## 5575412 – Poly [ADP-ribose] polymerase, Aedes aegypti

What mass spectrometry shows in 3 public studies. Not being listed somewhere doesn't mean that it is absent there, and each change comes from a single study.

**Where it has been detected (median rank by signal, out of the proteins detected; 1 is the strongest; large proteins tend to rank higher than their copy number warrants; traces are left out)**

• testis (Aedes aegypti with Wolbachia pipientis) | rank 750 of 2400 (1 study)
• Aag-2 cells | rank 740 of 1400 (1 study)
• Aag-2 cells (Aedes aegypti with Chikungunya virus) | rank 810 of 1300 (1 study)
• midgut | rank 1400 of 2900 (1 study)

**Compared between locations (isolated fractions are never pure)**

• early embryo vs testis, in Aedes aegypti: 12× lower (n=3)